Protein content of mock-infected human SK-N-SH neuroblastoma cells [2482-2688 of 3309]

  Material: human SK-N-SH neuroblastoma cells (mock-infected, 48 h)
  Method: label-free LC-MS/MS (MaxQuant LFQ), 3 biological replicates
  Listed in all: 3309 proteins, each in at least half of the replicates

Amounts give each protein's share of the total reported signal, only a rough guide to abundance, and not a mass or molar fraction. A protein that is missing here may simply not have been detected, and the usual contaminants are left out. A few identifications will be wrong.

2482. MRPS10 – Small ribosomal subunit protein uS10m [P82664]; 20 ppm
2483. LEO1 – RNA polymerase-associated protein LEO1 [Q8WVC0]; 20 ppm
2484. QNG1 – Queuosine 5'-phosphate N-glycosylase/hydrolase [Q5T6V5]; 20 ppm
2485. COMMD3 – COMM domain-containing protein 3 [Q9UBI1]; 20 ppm
2486. GPC1 – Glypican-1 [P35052]; 20 ppm
2487. PDCL3 – Phosducin-like protein 3 [Q9H2J4]; 20 ppm
2488. SPARC – SPARC [P09486]; 20 ppm
2489. NUBP1 – Cytosolic Fe-S cluster assembly factor NUBP1 [P53384]; 20 ppm
2490. ATP1B3 – Sodium/potassium-transporting ATPase subunit beta-3 [P54709]; 20 ppm
2491. METTL3 – N(6)-adenosine-methyltransferase catalytic subunit METTL3 [Q86U44]; 20 ppm
2492. SYPL1 – Synaptophysin-like protein 1 [Q16563]; 20 ppm
2493. CPSF4 – Cleavage and polyadenylation specificity factor subunit 4 [O95639]; 20 ppm
2494. LYAR – Cell growth-regulating nucleolar protein [Q9NX58]; 20 ppm
2495. ABI1 – Abl interactor 1 [Q8IZP0]; 20 ppm
2496. TIMM10B – Mitochondrial import inner membrane translocase subunit Tim10 B [Q9Y5J6]; 20 ppm
2497. GFM2 – Ribosome-releasing factor 2, mitochondrial [Q969S9]; 20 ppm
2498. PI4K2A – Phosphatidylinositol 4-kinase type 2-alpha [Q9BTU6]; 20 ppm
2499. EIF2B5 – Translation initiation factor eIF2B subunit epsilon [Q13144]; 20 ppm
2500. GNL2 – Nucleolar GTP-binding protein 2 [Q13823]; 20 ppm
2501. BDH2 – Dehydrogenase/reductase SDR family member 6 [Q9BUT1]; 20 ppm
2502. CERS2 – Ceramide synthase 2 [Q96G23]; 20 ppm
2503. POLR2G – DNA-directed RNA polymerase II subunit RPB7 [P62487]; 20 ppm
2504. MRPS14 – Small ribosomal subunit protein uS14m [O60783]; 20 ppm
2505. MAVS – Mitochondrial antiviral-signaling protein [Q7Z434]; 20 ppm
2506. FXN – Frataxin, mitochondrial [Q16595]; 20 ppm
2507. NUFIP2 – FMR1-interacting protein NUFIP2 [Q7Z417]; 20 ppm
2508. DPP9 – Dipeptidyl peptidase 9 [Q86TI2]; 20 ppm
2509. PGP – Glycerol-3-phosphate phosphatase [A6NDG6]; 19 ppm
2510. GLYR1 – Cytokine-like nuclear factor N-PAC [Q49A26]; 19 ppm
2511. DNPEP – Aspartyl aminopeptidase [Q9ULA0]; 19 ppm
2512. AKAP8 – A-kinase anchor protein 8 [O43823]; 19 ppm
2513. CMBL – Carboxymethylenebutenolidase homolog [Q96DG6]; 19 ppm
2514. NSA2 – Ribosome biogenesis protein NSA2 homolog [O95478]; 19 ppm
2515. ATP6V1F – V-type proton ATPase subunit F [Q16864]; 19 ppm
2516. ISCU – Iron-sulfur cluster assembly enzyme ISCU [Q9H1K1]; 19 ppm
2517. UBE2L6 – Ubiquitin/ISG15-conjugating enzyme E2 L6 [O14933]; 19 ppm
2518. MBOAT7 – Membrane-bound acylglycerophosphatidylinositol O-acyltransferase MBOAT7 [Q96N66]; 19 ppm
2519. UTP15 – U3 small nucleolar RNA-associated protein 15 homolog [Q8TED0]; 19 ppm
2520. SERPINE1 – Plasminogen activator inhibitor 1 [P05121]; 19 ppm
2521. ELOA – Elongin-A [Q14241]; 19 ppm
2522. CBR3 – Carbonyl reductase [NADPH] 3 [O75828]; 19 ppm
2523. NUB1 – NEDD8 ultimate buster 1 [Q9Y5A7]; 19 ppm
2524. DDX41 – Probable ATP-dependent RNA helicase DDX41 [Q9UJV9]; 19 ppm
2525. PEX11B – Peroxisomal membrane protein 11B [O96011]; 19 ppm
2526. PACSIN2 – Protein kinase C and casein kinase substrate in neurons protein 2 [Q9UNF0]; 19 ppm
2527. NOC4L – Nucleolar complex protein 4 homolog [Q9BVI4]; 19 ppm
2528. THOC5 – THO complex subunit 5 [Q13769]; 19 ppm
2529. SENP3 – Sentrin-specific protease 3 [Q9H4L4]; 19 ppm
2530. ARSA – Arylsulfatase A [P15289]; 19 ppm
2531. FAF1 – FAS-associated factor 1 [Q9UNN5]; 19 ppm
2532. DDX54 – ATP-dependent RNA helicase DDX54 [Q8TDD1]; 19 ppm
2533. DAP – Death-associated protein 1 [P51397]; 19 ppm
2534. FAM50A – Protein FAM50A [Q14320]; 19 ppm
2535. FNDC3A – Fibronectin type-III domain-containing protein 3A [Q9Y2H6]; 19 ppm
2536. LGMN – Legumain [Q99538]; 19 ppm
2537. POP1 – Ribonucleases P/MRP protein subunit POP1 [Q99575]; 19 ppm
2538. NDUFC2 – NADH dehydrogenase [ubiquinone] 1 subunit C2 [O95298]; 19 ppm
2539. NUP188 – Nucleoporin NUP188 [Q5SRE5]; 19 ppm
2540. LNPK – Endoplasmic reticulum junction formation protein lunapark [Q9C0E8]; 19 ppm
2541. CACNA2D2 – Voltage-dependent calcium channel subunit alpha-2/delta-2 [Q9NY47]; 19 ppm
2542. MLLT11 – Protein AF1q [Q13015]; 19 ppm
2543. ZMYND8 – MYND-type zinc finger-containing chromatin reader ZMYND8 [Q9ULU4]; 19 ppm
2544. C12orf57 – Protein C10 [Q99622]; 19 ppm
2545. CAPN5 – Calpain-5 [O15484]; 19 ppm
2546. LUM – Lumican [P51884]; 19 ppm
2547. AGFG1 – Arf-GAP domain and FG repeat-containing protein 1 [P52594]; 18 ppm
2548. PHAX – Phosphorylated adapter RNA export protein [Q9H814]; 18 ppm
2549. NT5C2 – Cytosolic purine 5'-nucleotidase [P49902]; 18 ppm
2550. PPM1E – Protein phosphatase 1E [Q8WY54]; 18 ppm
2551. AIDA – Axin interactor, dorsalization-associated protein [Q96BJ3]; 18 ppm
2552. RPRD1A – Regulation of nuclear pre-mRNA domain-containing protein 1A [Q96P16]; 18 ppm
2553. CENPB – Major centromere autoantigen B [P07199]; 18 ppm
2554. PURA – Transcriptional activator protein Pur-alpha [Q00577]; 18 ppm
2555. MRRF – Ribosome-recycling factor, mitochondrial [Q96E11]; 18 ppm
2556. AUP1 – Lipid droplet-regulating VLDL assembly factor AUP1 [Q9Y679]; 18 ppm
2557. MYADM – Myeloid-associated differentiation marker [Q96S97]; 18 ppm
2558. TRMT1L – tRNA (guanine(27)-N(2))-dimethyltransferase [Q7Z2T5]; 18 ppm
2559. ARL6IP4 – ADP-ribosylation factor-like protein 6-interacting protein 4 [Q66PJ3]; 18 ppm
2560. GTF3C5 – General transcription factor 3C polypeptide 5 [Q9Y5Q8]; 18 ppm
2561. PSMG1 – Proteasome assembly chaperone 1 [O95456]; 18 ppm
2562. HMGCS1 – Hydroxymethylglutaryl-CoA synthase, cytoplasmic [Q01581]; 18 ppm
2563. PKN1 – Serine/threonine-protein kinase N1 [Q16512]; 18 ppm
2564. COPS7B – COP9 signalosome complex subunit 7b [Q9H9Q2]; 18 ppm
2565. MFN2 – Mitofusin-2 [O95140]; 18 ppm
2566. ERC1 – ELKS/Rab6-interacting/CAST family member 1 [Q8IUD2]; 18 ppm
2567. CUL1 – Cullin-1 [Q13616]; 18 ppm
2568. MRPL32 – Large ribosomal subunit protein bL32m [Q9BYC8]; 18 ppm
2569. NFIC/NFIA – Nuclear factor 1 C-type [P08651]; 18 ppm
2570. IQGAP3 – Ras GTPase-activating-like protein IQGAP3 [Q86VI3]; 18 ppm
2571. STAM – Signal transducing adapter molecule 1 [Q92783]; 18 ppm
2572. RNF20 – E3 ubiquitin-protein ligase BRE1A [Q5VTR2]; 18 ppm
2573. CDC42EP3 – Cdc42 effector protein 3 [Q9UKI2]; 18 ppm
2574. RAB23 – Ras-related protein Rab-23 [Q9ULC3]; 17 ppm
2575. RRP8 – Ribosomal RNA-processing protein 8 [O43159]; 17 ppm
2576. FAM114A2 – Protein FAM114A2 [Q9NRY5]; 17 ppm
2577. PALM – Paralemmin-1 [O75781]; 17 ppm
2578. COX7A2L – Cytochrome c oxidase subunit 7A2-like, mitochondrial [O14548]; 17 ppm
2579. MMAB – Corrinoid adenosyltransferase MMAB [Q96EY8]; 17 ppm
2580. RAC2 – Ras-related C3 botulinum toxin substrate 2 [P15153]; 17 ppm
2581. ARL2 – ADP-ribosylation factor-like protein 2 [P36404]; 17 ppm
2582. GSTZ1 – Maleylacetoacetate isomerase [O43708]; 17 ppm
2583. CUL4B – Cullin-4B [Q13620]; 17 ppm
2584. PXDN – Peroxidasin homolog [Q92626]; 17 ppm
2585. P2RX6 – P2X purinoceptor 6 [O15547]; 17 ppm
2586. PUM1 – Pumilio homolog 1 [Q14671]; 17 ppm
2587. PPL – Periplakin [O60437]; 17 ppm
2588. PITPNA – Phosphatidylinositol transfer protein alpha isoform [Q00169]; 17 ppm
2589. PCCA – Propionyl-CoA carboxylase alpha chain, mitochondrial [P05165]; 17 ppm
2590. OSBP – Oxysterol-binding protein 1 [P22059]; 17 ppm
2591. SPATS2L – SPATS2-like protein [Q9NUQ6]; 17 ppm
2592. CDKN2AIP – CDKN2A-interacting protein [Q9NXV6]; 17 ppm
2593. PSME3IP1 – PSME3-interacting protein [Q9GZU8]; 17 ppm
2594. LUZP1 – Leucine zipper protein 1 [Q86V48]; 17 ppm
2595. LARS2 – Leucine--tRNA ligase, mitochondrial [Q15031]; 17 ppm
2596. ADISSP – Adipose-secreted signaling protein [Q9GZN8]; 17 ppm
2597. PCYT1A – Choline-phosphate cytidylyltransferase A [P49585]; 17 ppm
2598. PRPSAP1 – Phosphoribosyl pyrophosphate synthase-associated protein 1 [Q14558]; 17 ppm
2599. ACO1 – Cytoplasmic aconitate hydratase [P21399]; 17 ppm
2600. CLPTM1L – Lipid scramblase CLPTM1L [Q96KA5]; 17 ppm
2601. TOM1L2 – TOM1-like protein 2 [Q6ZVM7]; 17 ppm
2602. RPL7L1 – Ribosomal protein uL30-like [Q6DKI1]; 17 ppm
2603. SDHC – Succinate dehydrogenase cytochrome b560 subunit, mitochondrial [Q99643]; 17 ppm
2604. YARS2 – Tyrosine--tRNA ligase, mitochondrial [Q9Y2Z4]; 17 ppm
2605. RAB5A – Ras-related protein Rab-5A [P20339]; 17 ppm
2606. NLE1 – Notchless protein homolog 1 [Q9NVX2]; 17 ppm
2607. HRAS – GTPase HRas [P01112]; 17 ppm
2608. NDUFB5 – NADH dehydrogenase [ubiquinone] 1 beta subcomplex subunit 5, mitochondrial [O43674]; 17 ppm
2609. SLC4A1AP – Kanadaptin [Q9BWU0]; 17 ppm
2610. RABL6 – Rab-like protein 6 [Q3YEC7]; 17 ppm
2611. OXA1L – Mitochondrial inner membrane protein OXA1L [Q15070]; 17 ppm
2612. ARF6 – ADP-ribosylation factor 6 [P62330]; 17 ppm
2613. DHCR7 – 7-dehydrocholesterol reductase [Q9UBM7]; 17 ppm
2614. MPDU1 – Mannose-P-dolichol utilization defect 1 protein [O75352]; 17 ppm
2615. RRM2 – Ribonucleoside-diphosphate reductase subunit M2 [P31350]; 17 ppm
2616. FOXRED1 – FAD-dependent oxidoreductase domain-containing protein 1 [Q96CU9]; 17 ppm
2617. ARMT1 – Damage-control phosphatase ARMT1 [Q9H993]; 17 ppm
2618. PEX19/DCAF8 – Peroxisomal biogenesis factor 19 [P40855]; 17 ppm
2619. LIMCH1 – LIM and calponin homology domains-containing protein 1 [Q9UPQ0]; 17 ppm
2620. NCAPG – Condensin complex subunit 3 [Q9BPX3]; 16 ppm
2621. LRRC40 – Leucine-rich repeat-containing protein 40 [Q9H9A6]; 16 ppm
2622. DCAF7 – DDB1- and CUL4-associated factor 7 [P61962]; 16 ppm
2623. WDR55 – WD repeat-containing protein 55 [Q9H6Y2]; 16 ppm
2624. C11orf54 – Ester hydrolase C11orf54 [Q9H0W9]; 16 ppm
2625. PPP6R3 – Serine/threonine-protein phosphatase 6 regulatory subunit 3 [Q5H9R7]; 16 ppm
2626. HERC4 – Probable E3 ubiquitin-protein ligase HERC4 [Q5GLZ8]; 16 ppm
2627. CUL3 – Cullin-3 [Q13618]; 16 ppm
2628. LPIN1 – Phosphatidate phosphatase LPIN1 [Q14693]; 16 ppm
2629. ANO6 – Anoctamin-6 [Q4KMQ2]; 16 ppm
2630. PRNP – Major prion protein [P04156]; 16 ppm
2631. ECHDC1 – Ethylmalonyl-CoA decarboxylase [Q9NTX5]; 16 ppm
2632. FASTKD2 – FAST kinase domain-containing protein 2, mitochondrial [Q9NYY8]; 16 ppm
2633. VPS28 – Vacuolar protein sorting-associated protein 28 homolog [Q9UK41]; 16 ppm
2634. CHMP4A – Charged multivesicular body protein 4a [Q9BY43]; 16 ppm
2635. ATG3 – Ubiquitin-like-conjugating enzyme ATG3 [Q9NT62]; 16 ppm
2636. PRXL2A – Peroxiredoxin-like 2A [Q9BRX8]; 16 ppm
2637. VAT1L – Synaptic vesicle membrane protein VAT-1 homolog-like [Q9HCJ6]; 16 ppm
2638. DCUN1D1 – DCN1-like protein 1 [Q96GG9]; 16 ppm
2639. PRKAA1 – 5'-AMP-activated protein kinase catalytic subunit alpha-1 [Q13131]; 16 ppm
2640. BCAT1 – Branched-chain-amino-acid aminotransferase, cytosolic [P54687]; 16 ppm
2641. NME3 – Nucleoside diphosphate kinase 3 [Q13232]; 16 ppm
2642. NDUFAF7 – Protein arginine methyltransferase NDUFAF7, mitochondrial [Q7L592]; 16 ppm
2643. ATPAF2 – ATP synthase mitochondrial F1 complex assembly factor 2 [Q8N5M1]; 16 ppm
2644. ACSL1 – Long-chain-fatty-acid--CoA ligase 1 [P33121]; 16 ppm
2645. TSSC4 – U5 small nuclear ribonucleoprotein TSSC4 [Q9Y5U2]; 16 ppm
2646. POLR2F – DNA-directed RNA polymerases I, II, and III subunit RPABC2 [P61218]; 16 ppm
2647. LARP4 – La-related protein 4 [Q71RC2]; 16 ppm
2648. NDUFA3 – NADH dehydrogenase [ubiquinone] 1 alpha subcomplex subunit 3 [O95167]; 16 ppm
2649. PELO – Protein pelota homolog [Q9BRX2]; 16 ppm
2650. NFKB1 – Nuclear factor NF-kappa-B p105 subunit [P19838]; 16 ppm
2651. YIF1A – Protein YIF1A [O95070]; 16 ppm
2652. TEX10 – Testis-expressed protein 10 [Q9NXF1]; 16 ppm
2653. TRAPPC3 – Trafficking protein particle complex subunit 3 [O43617]; 16 ppm
2654. IFT25 – Intraflagellar transport protein 25 homolog [Q9Y547]; 16 ppm
2655. PNKP – Bifunctional polynucleotide phosphatase/kinase [Q96T60]; 16 ppm
2656. LPCAT1 – Lysophosphatidylcholine acyltransferase 1 [Q8NF37]; 16 ppm
2657. SMIM20 – Small integral membrane protein 20 [Q8N5G0]; 15 ppm
2658. MAD2L1 – Mitotic spindle assembly checkpoint protein MAD2A [Q13257]; 15 ppm
2659. PPP4R3A – Serine/threonine-protein phosphatase 4 regulatory subunit 3A [Q6IN85]; 15 ppm
2660. SDR39U1 – Epimerase family protein SDR39U1 [Q9NRG7]; 15 ppm
2661. AFG2A – ATPase family gene 2 protein homolog A [Q8NB90]; 15 ppm
2662. KIF5C/KIF5A – Kinesin heavy chain isoform 5C [O60282]; 15 ppm
2663. MAP2 – Microtubule-associated protein 2 [P11137]; 15 ppm
2664. PCSK1N – ProSAAS [Q9UHG2]; 15 ppm
2665. ERAL1 – GTPase Era, mitochondrial [O75616]; 15 ppm
2666. RCOR1/RCOR3 – REST corepressor 1 [Q9UKL0]; 15 ppm
2667. PARD6G – Partitioning defective 6 homolog gamma [Q9BYG4]; 15 ppm
2668. PBK – Lymphokine-activated killer T-cell-originated protein kinase [Q96KB5]; 15 ppm
2669. ACBD5 – Acyl-CoA-binding domain-containing protein 5 [Q5T8D3]; 15 ppm
2670. DNMBP – Dynamin-binding protein [Q6XZF7]; 15 ppm
2671. NOL3 – Nucleolar protein 3 [O60936]; 15 ppm
2672. NDUFAF1 – Complex I intermediate-associated protein 30, mitochondrial [Q9Y375]; 15 ppm
2673. METTL13 – eEF1A lysine and N-terminal methyltransferase [Q8N6R0]; 15 ppm
2674. GNPNAT1 – Glucosamine 6-phosphate N-acetyltransferase [Q96EK6]; 15 ppm
2675. LRWD1 – Leucine-rich repeat and WD repeat-containing protein 1 [Q9UFC0]; 15 ppm
2676. CDH13 – Cadherin-13 [P55290]; 15 ppm
2677. PIGT – GPI-anchor transamidase component PIGT [Q969N2]; 15 ppm
2678. APOOL – MICOS complex subunit MIC27 [Q6UXV4]; 15 ppm
2679. SNX9 – Sorting nexin-9 [Q9Y5X1]; 15 ppm
2680. VPS26B – Vacuolar protein sorting-associated protein 26B [Q4G0F5]; 15 ppm
2681. MAIP1 – m-AAA protease-interacting protein 1, mitochondrial [Q8WWC4]; 15 ppm
2682. CDS2 – Phosphatidate cytidylyltransferase 2 [O95674]; 15 ppm
2683. HOOK3 – Protein Hook homolog 3 [Q86VS8]; 15 ppm
2684. VWA8 – von Willebrand factor A domain-containing protein 8 [A3KMH1]; 15 ppm
2685. XPOT – Exportin-T [O43592]; 15 ppm
2686. STX7 – Syntaxin-7 [O15400]; 15 ppm
2687. RBBP9 – Serine hydrolase RBBP9 [O75884]; 15 ppm
2688. ACOT8 – Acyl-coenzyme A thioesterase 8 [O14734]; 15 ppm